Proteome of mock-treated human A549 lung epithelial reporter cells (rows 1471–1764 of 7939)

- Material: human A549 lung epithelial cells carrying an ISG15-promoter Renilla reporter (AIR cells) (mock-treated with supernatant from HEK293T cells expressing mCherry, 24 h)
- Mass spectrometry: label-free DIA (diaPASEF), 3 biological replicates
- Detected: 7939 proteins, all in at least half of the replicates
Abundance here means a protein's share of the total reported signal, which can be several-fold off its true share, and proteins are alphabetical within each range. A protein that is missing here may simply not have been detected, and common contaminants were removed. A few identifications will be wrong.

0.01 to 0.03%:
AARSD1 (Alanyl-tRNA editing protein Aarsd1); ABCC1 (Multidrug resistance-associated protein 1); ABCD3 (ATP-binding cassette sub-family D member 3); ACBD3 (Golgi resident protein GCP60); ACIN1 (Apoptotic chromatin condensation inducer in the nucleus); ACP2 (Lysosomal acid phosphatase); ADH5 (Alcohol dehydrogenase class-3); AGPAT1 (1-acyl-sn-glycerol-3-phosphate acyltransferase alpha); AGPS (Alkyldihydroxyacetonephosphate synthase, peroxisomal); AHNAK2 (Protein AHNAK2); AKAP8L (A-kinase anchor protein 8-like); ALDH1A3 (Retinaldehyde dehydrogenase 3); AMFR (E3 ubiquitin-protein ligase AMFR); AP1B1 (AP-1 complex subunit beta-1); AP2A2 (AP-2 complex subunit alpha-2); ARF4 (ADP-ribosylation factor 4); ARFGAP2 (ADP-ribosylation factor GTPase-activating protein 2); ARFGAP3 (ADP-ribosylation factor GTPase-activating protein 3); ARL6IP1 (ADP-ribosylation factor-like protein 6-interacting protein 1); ASDURF (ASNSD1 upstream open reading frame protein); ATG5 (Autophagy protein 5); ATL2 (Atlastin-2).
ATP1B3 (Sodium/potassium-transporting ATPase subunit beta-3); BCKDHA (2-oxoisovalerate dehydrogenase subunit alpha, mitochondrial); BCLAF1 (Bcl-2-associated transcription factor 1); BID (BH3-interacting domain death agonist); BLOC1S3 (Biogenesis of lysosome-related organelles complex 1 subunit 3); BTF3 (Transcription factor BTF3); BYSL (Bystin); BZW2 (eIF5-mimic protein 1); C11orf54 (Ester hydrolase C11orf54); C2orf76 (UPF0538 protein C2orf76); CA12 (Carbonic anhydrase 12); CAST (Calpastatin); CCAR1 (Cell division cycle and apoptosis regulator protein 1); CCDC25 (Coiled-coil domain-containing protein 25); CCDC6 (Coiled-coil domain-containing protein 6); CDC123 (Translation initiation factor eIF2 assembly protein); CDK9 (Cyclin-dependent kinase 9); CENPS (Centromere protein S); CHP1 (Calcineurin B homologous protein 1); CKAP5 (Cytoskeleton-associated protein 5); CLIC4 (Chloride intracellular channel protein 4); COPS3 (COP9 signalosome complex subunit 3).
COQ3 (Ubiquinone biosynthesis O-methyltransferase, mitochondrial); CPNE1 (Copine-1); CRK (Adapter molecule crk); CSDE1 (Cold shock domain-containing protein E1); CSK (Tyrosine-protein kinase CSK); CST3 (Cystatin-C); CTNNBL1 (Beta-catenin-like protein 1); CTNND1 (Catenin delta-1); CUTA (Protein CutA); CYB5A (Cytochrome b5); DDX46 (Probable ATP-dependent RNA helicase DDX46); DFFA (DNA fragmentation factor subunit alpha); DNAJB12 (DnaJ homolog subfamily B member 12); DRG2 (Developmentally-regulated GTP-binding protein 2); DSG2 (Desmoglein-2); DUT (Deoxyuridine 5'-triphosphate nucleotidohydrolase, mitochondrial); EARS2 (Nondiscriminating glutamyl-tRNA synthetase EARS2, mitochondrial); ECH1 (Delta(3,5)-Delta(2,4)-dienoyl-CoA isomerase, mitochondrial); ECHDC1 (Ethylmalonyl-CoA decarboxylase); EFR3B (Protein EFR3 homolog B); EIF1AD (Probable RNA-binding protein EIF1AD); EIF2B2 (Translation initiation factor eIF2B subunit beta).
EIF2B3 (Translation initiation factor eIF2B subunit gamma); EIF2S2 (Eukaryotic translation initiation factor 2 subunit 2); EIF4A2 (Eukaryotic initiation factor 4A-II); EIF4G1 (Eukaryotic translation initiation factor 4 gamma 1); EIF5B (Eukaryotic translation initiation factor 5B); ELP1 (Elongator complex protein 1); EMC9 (ER membrane protein complex subunit 9); ESYT2 (Extended synaptotagmin-2); ETF1 (Eukaryotic peptide chain release factor subunit 1); EXOSC2 (Exosome complex component RRP4); FAM3C (Protein FAM3C); FAM98A (Protein FAM98A); FAM98B (Protein FAM98B); FEN1 (Flap endonuclease 1); FIS1 (Mitochondrial fission 1 protein); FOXK1 (Forkhead box protein K1); FTSJ1 (tRNA (cytidine(32)/guanosine(34)-2'-O)-methyltransferase); GAA (Lysosomal alpha-glucosidase); GALM (Galactose mutarotase); GART (Trifunctional purine biosynthetic protein adenosine-3); GCN1 (Stalled ribosome sensor GCN1); GET4 (Golgi to ER traffic protein 4 homolog).
GHITM (Growth hormone-inducible transmembrane protein); GIPC1 (PDZ domain-containing protein GIPC1); GLG1 (Golgi apparatus protein 1); GLMN (Glomulin); GLO1 (Lactoylglutathione lyase); GLYR1 (Cytokine-like nuclear factor N-PAC); GMPR2 (GMP reductase 2); GNS (N-acetylglucosamine-6-sulfatase); GSPT2 (Eukaryotic peptide chain release factor GTP-binding subunit ERF3B); GSS (Glutathione synthetase); GTF2E1 (General transcription factor IIE subunit 1); GTF2F1 (General transcription factor IIF subunit 1); GTPBP4 (GTP-binding protein 4); HAUS8 (HAUS augmin-like complex subunit 8); HDHD5 (Haloacid dehalogenase-like hydrolase domain-containing 5); HIBCH (3-hydroxyisobutyryl-CoA hydrolase, mitochondrial); HMOX2 (Heme oxygenase 2); HNRNPLL (Heterogeneous nuclear ribonucleoprotein L-like); HS2ST1 (Heparan sulfate 2-O-sulfotransferase 1); HSP90AB1 (Heat shock protein HSP 90-beta); HYOU1 (Hypoxia up-regulated protein 1); ILK (Scaffold protein ILK).
IMMT (MICOS complex subunit MIC60); IMP4 (U3 small nucleolar ribonucleoprotein protein IMP4); JAGN1 (Protein jagunal homolog 1); KDM1A (Lysine-specific histone demethylase 1A); KIAA2013 (Uncharacterized protein KIAA2013); KTN1 (Kinectin); L1RE1 (LINE-1 retrotransposable element ORF1 protein); LAMTOR1 (Ragulator complex protein LAMTOR1); LANCL1 (Glutathione S-transferase LANCL1); LAP3 (Cytosol aminopeptidase); LIG1 (DNA ligase 1); LIN7C (Protein lin-7 homolog C); LUC7L3 (Luc7-like protein 3); MAP2K1 (Dual specificity mitogen-activated protein kinase kinase 1); MAP2K4 (Dual specificity mitogen-activated protein kinase kinase 4); MAP7 (Ensconsin); MAPRE1 (Microtubule-associated protein RP/EB family member 1); MBNL1 (Muscleblind-like protein 1); MED4 (Mediator of RNA polymerase II transcription subunit 4); MFSD10 (Major facilitator superfamily domain-containing protein 10); MISP (Mitotic interactor and substrate of PLK1); MLST8 (Target of rapamycin complex subunit LST8).
MPV17 (Mitochondrial inner membrane protein Mpv17); MRI1 (Methylthioribose-1-phosphate isomerase); MRPL1 (Large ribosomal subunit protein uL1m); MRPL16 (Large ribosomal subunit protein uL16m); MRPL19 (Large ribosomal subunit protein bL19m); MRPL22 (Large ribosomal subunit protein uL22m); MRPL44 (Large ribosomal subunit protein mL44); MRPL53 (Large ribosomal subunit protein mL53); MRPL55 (Large ribosomal subunit protein mL55); MRPS15 (Small ribosomal subunit protein uS15m); MRPS25 (Small ribosomal subunit protein mS25); MTX1 (Metaxin-1); MVK (Mevalonate kinase); NAA20 (N-alpha-acetyltransferase 20); NAE1 (NEDD8-activating enzyme E1 regulatory subunit); NASP (Nuclear autoantigenic sperm protein); NCBP1 (Nuclear cap-binding protein subunit 1); NCKAP1 (Nck-associated protein 1); NCOA5 (Nuclear receptor coactivator 5); NDUFA12 (NADH dehydrogenase [ubiquinone] 1 alpha subcomplex subunit 12); NDUFAF3 (NADH dehydrogenase [ubiquinone] 1 alpha subcomplex assembly factor 3); NEDD4L (E3 ubiquitin-protein ligase NEDD4-like).
NELFE (Negative elongation factor E); NFS1 (Cysteine desulfurase); NGDN (Neuroguidin); NIF3L1 (NIF3-like protein 1); NIP7 (60S ribosome subunit biogenesis protein NIP7 homolog); NIPSNAP2 (Protein NipSnap homolog 2); NKIRAS2 (NF-kappa-B inhibitor-interacting Ras-like protein 2); NOL6 (Nucleolar protein 6); NOLC1 (Nucleolar and coiled-body phosphoprotein 1); NRP1 (Neuropilin-1); NUDCD3 (NudC domain-containing protein 3); NUDT19 (Acyl-coenzyme A diphosphatase NUDT19); NUDT9 (ADP-ribose pyrophosphatase, mitochondrial); NUMB (Protein numb homolog); NUP214 (Nuclear pore complex protein Nup214); NUP37 (Nucleoporin Nup37); NUP98 (Nuclear pore complex protein Nup98-Nup96); OIP5 (Protein Mis18-beta); OMA1 (Metalloendopeptidase OMA1, mitochondrial); OSBP (Oxysterol-binding protein 1); PC (Pyruvate carboxylase, mitochondrial); PDXDC1 (Pyridoxal-dependent decarboxylase domain-containing protein 1).
PFKM (ATP-dependent 6-phosphofructokinase, muscle type); PKLR (Pyruvate kinase PKLR); PLP2 (Proteolipid protein 2); PNKD (Probable thioesterase PNKD); PNN (Pinin); POFUT1 (GDP-fucose protein O-fucosyltransferase 1); POLD2 (DNA polymerase delta subunit 2); POLE3 (DNA polymerase epsilon subunit 3); POLR2C (DNA-directed RNA polymerase II subunit RPB3); PPAT (Amidophosphoribosyltransferase); PPP1CC (Serine/threonine-protein phosphatase PP1-gamma catalytic subunit); PRDX4 (Peroxiredoxin-4); PRKCA (Protein kinase C alpha type); PRPF4 (U4/U6 small nuclear ribonucleoprotein Prp4); PTCD3 (Small ribosomal subunit protein mS39); PTPN1 (Tyrosine-protein phosphatase non-receptor type 1); PTPN11 (Tyrosine-protein phosphatase non-receptor type 11); PTPN12 (Tyrosine-protein phosphatase non-receptor type 12); PTRH2 (Peptidyl-tRNA hydrolase 2, mitochondrial); PUS7 (Pseudouridylate synthase 7 homolog); PWP1 (Periodic tryptophan protein 1 homolog); RAB35 (Ras-related protein Rab-35).
RAD21 (Double-strand-break repair protein rad21 homolog); RAD23B (UV excision repair protein RAD23 homolog B); RANBP2 (E3 SUMO-protein ligase RanBP2); RBM17 (Splicing factor 45); RBM22 (Pre-mRNA-splicing factor RBM22); RBM3 (RNA-binding protein 3); RBM42 (RNA-binding protein 42); RBM47 (RNA-binding protein 47); RBM7 (RNA-binding protein 7); RCOR1 (REST corepressor 1); RDH14 (Retinol dehydrogenase 14); RETSAT (All-trans-retinol 13,14-reductase); RMND1 (Required for meiotic nuclear division protein 1 homolog); ROCK2 (Rho-associated protein kinase 2); RPAP3 (RNA polymerase II-associated protein 3); RPE (Ribulose-phosphate 3-epimerase); RPF2 (Ribosome production factor 2 homolog); RPIA (Ribose-5-phosphate isomerase); RPLP2 (Large ribosomal subunit protein P2); RPRD1A (Regulation of nuclear pre-mRNA domain-containing protein 1A); RRBP1 (Ribosome-binding protein 1); RRM2B (Ribonucleoside-diphosphate reductase subunit M2 B).
S100A10 (Protein S100-A10); SAAL1 (Protein SAAL1); SAR1A (Small COPII coat GTPase SAR1A); SARS1 (Serine--tRNA ligase, cytoplasmic); SCAMP1 (Secretory carrier-associated membrane protein 1); SCAP (Sterol regulatory element-binding protein cleavage-activating protein); SCARB2 (Lysosome membrane protein 2); SCRN2 (Secernin-2); SEC11A (Signal peptidase complex catalytic subunit SEC11A); SEC13 (Protein SEC13 homolog); SEC24C (Protein transport protein Sec24C); SELENBP1 (Methanethiol oxidase); SEPTIN10 (Septin-10); SERBP1 (SERPINE1 mRNA-binding protein 1); SGK2 (Serine/threonine-protein kinase Sgk2); SGTA (Small glutamine-rich tetratricopeptide repeat-containing protein alpha); SHTN1 (Shootin-1); SLC12A2 (Solute carrier family 12 member 2); SLC25A24 (Mitochondrial adenyl nucleotide antiporter SLC25A24); SLC30A7 (Zinc transporter 7); SLC38A2 (Sodium-coupled neutral amino acid symporter 2); SLC39A10 (Zinc transporter ZIP10).
SLC66A3 (Solute carrier family 66 member 3); SLC7A11 (Cystine/glutamate transporter); SMAD3 (Mothers against decapentaplegic homolog 3); SMARCA1 (SWI/SNF-related matrix-associated actin-dependent regulator of chromatin subfamily A member 1); SMARCC2 (SWI/SNF complex subunit SMARCC2); SMC3 (Structural maintenance of chromosomes protein 3); SMU1 (WD40 repeat-containing protein SMU1); SNF8 (Vacuolar-sorting protein SNF8); SNRNP200 (U5 small nuclear ribonucleoprotein 200 kDa helicase); SOD1 (Superoxide dismutase [Cu-Zn]); SSU72 (RNA polymerase II subunit A C-terminal domain phosphatase SSU72); STX4 (Syntaxin-4); SUPT16H (FACT complex subunit SPT16); SYNCRIP (Heterogeneous nuclear ribonucleoprotein Q); SYT1 (Synaptotagmin-1); TBC1D10B (TBC1 domain family member 10B); TBC1D23 (TBC1 domain family member 23); TBRG4 (FAST kinase domain-containing protein 4); THOC6 (THO complex subunit 6); THOC7 (THO complex subunit 7); THUMPD1 (THUMP domain-containing protein 1); TKFC (Triokinase/FMN cyclase).
TM9SF2 (Transmembrane 9 superfamily member 2); TM9SF3 (Transmembrane 9 superfamily member 3); TMEM167A (Protein kish-A); TMEM43 (Transmembrane protein 43); TNKS1BP1 (182 kDa tankyrase-1-binding protein); TOMM70 (Mitochondrial import receptor subunit TOM70); TPD52 (Tumor protein D52); TPR (Nucleoprotein TPR); TRMT11 (tRNA (guanine(10)-N(2))-methyltransferase TRMT11); TRMT6 (tRNA (adenine(58)-N(1))-methyltransferase non-catalytic subunit TRM6); TST (Thiosulfate sulfurtransferase); TTLL12 (Tubulin--tyrosine ligase-like protein 12); TYMS (Thymidylate synthase); UBA2 (SUMO-activating enzyme subunit 2); UBASH3B (Ubiquitin-associated and SH3 domain-containing protein B); UBE2E2 (Ubiquitin-conjugating enzyme E2 E2); UBE2K (Ubiquitin-conjugating enzyme E2 K); UBE2N (Ubiquitin-conjugating enzyme E2 N); UBL5 (Ubiquitin-like protein 5); UGP2 (UTP--glucose-1-phosphate uridylyltransferase); UQCRB (Cytochrome b-c1 complex subunit 7); USO1 (General vesicular transport factor p115).
USP14 (Ubiquitin carboxyl-terminal hydrolase 14); USP7 (Ubiquitin carboxyl-terminal hydrolase 7); VPS4B (Vacuolar protein sorting-associated protein 4B); WDR74 (WD repeat-containing protein 74); YME1L1 (ATP-dependent zinc metalloprotease YME1L1); ZC3H14 (Zinc finger CCCH domain-containing protein 14); ZNHIT2 (Zinc finger HIT domain-containing protein 2); ZPR1 (Zinc finger protein ZPR1).